Chlamydomonas reinhardtii Peptidase S9 prolyl oligopeptidase catalytic domain-containing protein (CHLRE_10g423300v5)

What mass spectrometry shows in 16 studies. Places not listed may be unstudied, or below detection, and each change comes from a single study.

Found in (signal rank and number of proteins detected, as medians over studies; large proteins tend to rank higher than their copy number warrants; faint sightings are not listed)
- cultured cells  no. 840 of 2700 (15 studies, middle half 600 to 1300)

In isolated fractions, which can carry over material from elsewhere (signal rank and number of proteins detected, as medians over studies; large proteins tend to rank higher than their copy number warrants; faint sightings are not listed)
- cultured cells, thylakoid membranes  no. 280 of 1300 (1 study)

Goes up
- Chlamydomonas reinhardtii CC-4349 cells grown photoautotrophically | very low CO2 (24 h) vs high CO2, in wild type | 4.4x (n=6)
- Chlamydomonas reinhardtii CC-4349 cells grown photoautotrophically | very low CO2 (24 h) vs high CO2, in CP12 deletion mutant | 2.6x (n=6)